MYH9 – Myosin-9 in Equus caballus

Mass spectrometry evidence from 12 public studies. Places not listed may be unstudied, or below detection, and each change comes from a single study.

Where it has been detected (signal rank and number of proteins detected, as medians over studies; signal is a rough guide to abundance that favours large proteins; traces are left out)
  dental pulp  #8 of 880 (1 study)
  yolk sac fluid  #14 of 660 (1 study)
  uterine fluid  #48 of 360 (1 study)
  deep digital flexor tendon  #170 of 3900 (1 study)
  superficial digital flexor tendon  #190 of 4600 (1 study)
  common digital extensor tendon  #170 of 3800 (1 study)
  myofibroblasts  #170 of 3200 (1 study)
  endometrium  #210 of 2000 (1 study)
  synovial fluid  #220 of 670 (1 study)
  left atrium  #680 of 3100 (3 studies, 440 to 2400)
  left ventricle  #1000 of 3600 (2 studies, 730 to 1300)
  articular cartilage  #1100 of 3000 (1 study)
  right atrium  #1500 of 3900 (2 studies, 790 to 2300)
  right ventricle  #1800 of 4600 (1 study)

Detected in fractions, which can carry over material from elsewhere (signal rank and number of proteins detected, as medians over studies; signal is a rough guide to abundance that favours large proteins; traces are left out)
  co-culture, culture medium  #11 of 600 (1 study)
  endometrial mesenchymal stem cells, culture medium  #7 of 230 (1 study)
  superficial digital flexor tendon, interfascicular matrix  #9 of 370 (1 study)
  myofibroblasts, culture medium  #16 of 610 (1 study)
  blood plasma, depleted of abundant proteins  #220 of 930 (1 study)